== Translation machinery-associated protein 20 (tma20) in Schizosaccharomyces pombe ==

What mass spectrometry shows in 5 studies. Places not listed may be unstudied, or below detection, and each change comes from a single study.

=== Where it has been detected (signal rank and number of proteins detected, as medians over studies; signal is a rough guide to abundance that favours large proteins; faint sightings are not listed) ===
cultured cells  no. 1000 of 2400 (4 studies, 800 to 1500)

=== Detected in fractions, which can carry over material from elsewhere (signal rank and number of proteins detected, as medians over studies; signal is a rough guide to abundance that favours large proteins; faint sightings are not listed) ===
cultured cells, culture medium  no. 710 of 2800 (1 study)

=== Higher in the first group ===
phosphate starvation for 12 h vs phosphate-replete medium — culture medium of Schizosaccharomyces pombe cells grown in defined synthetic medium for 12 h — 2.2× (n=3)